== V-type proton ATPase subunit D, putative (PF3D7_1341900), Plasmodium falciparum ==

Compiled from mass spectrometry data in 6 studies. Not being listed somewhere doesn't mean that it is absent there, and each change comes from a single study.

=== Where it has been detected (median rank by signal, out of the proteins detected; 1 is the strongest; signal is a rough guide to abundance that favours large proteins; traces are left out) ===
- stage V gametocytes — rank 290 of 2300 (1 study)
- cultured cells (Plasmodium falciparum with Homo sapiens) — rank 440 of 2500 (1 study)
- asexual blood stage (Plasmodium falciparum with Homo sapiens) — rank 750 of 5900 (1 study)
- cultured cells — rank 860 of 3800 (2 studies, 710 to 1000)
- gametocytes — rank 1300 of 4300 (1 study)

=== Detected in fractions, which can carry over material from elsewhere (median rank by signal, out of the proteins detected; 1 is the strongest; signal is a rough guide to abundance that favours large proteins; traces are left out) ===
- gametocytes, 25-35% sucrose fraction — rank 120 of 1600 (1 study)
- gametocytes, 45-60% sucrose fraction — rank 310 of 1700 (1 study)
- gametocytes, 35-45% sucrose fraction — rank 350 of 1700 (1 study)